**XP_013854105.1 reticulocalbin-3 in Sus scrofa**

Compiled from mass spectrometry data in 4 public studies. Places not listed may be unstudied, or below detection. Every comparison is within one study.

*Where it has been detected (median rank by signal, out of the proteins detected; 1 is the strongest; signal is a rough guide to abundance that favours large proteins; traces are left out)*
* maxillary alveolar bone [rank 69 of 430 (1 study)]
* mandibular alveolar bone [rank 81 of 400 (1 study)]
* muscle satellite cells [rank 450 of 2700 (1 study)]
* skeletal muscle [rank 740 of 1800 (2 studies, 680 to 810)]
* skeletal muscle (upper arm) [rank 790 of 1600 (1 study)]
* skeletal muscle (thigh) [rank 830 of 1700 (1 study)]